## N-Linoleoylglycine

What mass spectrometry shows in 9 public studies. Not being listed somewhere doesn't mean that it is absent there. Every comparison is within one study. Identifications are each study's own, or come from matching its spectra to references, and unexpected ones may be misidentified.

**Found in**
blood plasma (Homo sapiens); 2 studies
cecal contents (Mus musculus); 2 studies
blood serum (Homo sapiens); 1 study
feces (Mus musculus); 1 study
liver (Mus musculus); 1 study
cecum (Mus musculus with Escherichia coli); 1 study
cecum (Mus musculus); 1 study
colon mucosa (Mus musculus); 1 study
stomach contents (Mus musculus); 1 study
proximal small intestine contents (Mus musculus); 1 study
mid small intestine contents (Mus musculus); 1 study
distal small intestine contents (Mus musculus); 1 study
colon contents (Mus musculus); 1 study
feces (microbial community with Homo sapiens); 1 study

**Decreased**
during COVID-19 vs before COVID-19 diagnosis, in plasma of patients with COVID-19: 1.9-fold (n=86)
week 2 vs week 1 after diagnosis, in stool of people with primary Clostridioides difficile infection: 1.8-fold (n=46)
week 4 vs week 1 after diagnosis, in stool of people with primary Clostridioides difficile infection: 1.8-fold (n=36)